Title: Notch4 Neurogenic locus notch homolog protein 4, Mus musculus

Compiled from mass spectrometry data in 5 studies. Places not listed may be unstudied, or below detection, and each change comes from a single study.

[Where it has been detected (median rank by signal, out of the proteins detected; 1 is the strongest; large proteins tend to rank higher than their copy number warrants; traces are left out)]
bEnd.3 cells  rank 2500 of 5300 (2 studies, 2400 to 2600)
glomeruli  rank 6000 of 9700 (1 study)

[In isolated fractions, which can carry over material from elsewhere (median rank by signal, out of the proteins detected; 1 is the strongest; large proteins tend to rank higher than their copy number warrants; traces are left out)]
dermal microvascular endothelial cells, extracellular vesicles  rank 250 of 3300 (1 study)
brain endothelial cells, extracellular vesicles  rank 1500 of 4900 (1 study)